**AIMP2 Aminoacyl tRNA synthase complex-interacting multifunctional protein 2 in Gallus gallus**

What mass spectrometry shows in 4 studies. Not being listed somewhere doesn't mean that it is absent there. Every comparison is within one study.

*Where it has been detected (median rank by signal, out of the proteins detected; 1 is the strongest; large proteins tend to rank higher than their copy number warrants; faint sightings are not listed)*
chondrogenic micromass culture	#840 of 5900 (1 study)
midbrain	#1400 of 5800 (1 study)
DT40 cells	#3500 of 6100 (1 study)
bursa of Fabricius (Gallus gallus with Reticuloendotheliosis virus)	#3700 of 5600 (1 study)

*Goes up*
day 15 vs day 1 of chondrogenic culture, in chondrogenic micromass cultures from chicken embryonic limb bud chondroprogenitor cells: 1.5× (n=3)